## Dodecanoic acid

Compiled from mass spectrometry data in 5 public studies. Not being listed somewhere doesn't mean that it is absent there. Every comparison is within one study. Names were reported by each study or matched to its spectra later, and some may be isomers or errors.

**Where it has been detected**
  feces (Homo sapiens with microbial community)  1 study
  blood serum (Homo sapiens)  1 study
  feces (Mus musculus)  1 study
  cultured cells (Synechococcus elongatus)  1 study
  cultured cells (Synechococcus sp. PCC 7002)  1 study
  anther (Zea mays)  1 study